== Uncharacterized protein (CHCHD2), Equus caballus [A0A9L0TLA4] ==

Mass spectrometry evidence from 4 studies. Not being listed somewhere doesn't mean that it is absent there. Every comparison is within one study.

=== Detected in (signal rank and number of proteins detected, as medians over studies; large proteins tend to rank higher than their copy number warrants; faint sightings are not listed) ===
* right ventricle [no. 800 of 4600 (1 study)]
* left ventricle [no. 960 of 4500 (1 study)]
* left atrium [no. 1400 of 3500 (2 studies, 1100 to 1700)]
* right atrium [no. 1600 of 3900 (2 studies, 1300 to 1900)]
* superficial digital flexor tendon [no. 2200 of 4600 (1 study)]
* deep digital flexor tendon [no. 2200 of 3900 (1 study)]
* common digital extensor tendon [no. 2300 of 3800 (1 study)]